## Cricetulus griseus I79_016749 Elongation factor 1-gamma

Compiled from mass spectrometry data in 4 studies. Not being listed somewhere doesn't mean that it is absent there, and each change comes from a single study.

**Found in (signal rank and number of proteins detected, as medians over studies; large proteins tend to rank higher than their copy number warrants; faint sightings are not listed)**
CHO-K1 cells [rank 600 of 4400 (3 studies, 54 to 1800)]
CHO-K1GS cells [rank 990 of 4700 (1 study)]

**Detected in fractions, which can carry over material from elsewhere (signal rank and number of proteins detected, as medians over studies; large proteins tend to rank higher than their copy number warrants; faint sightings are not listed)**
CHO cells, subcellular fractions pooled [rank 480 of 4600 (1 study)]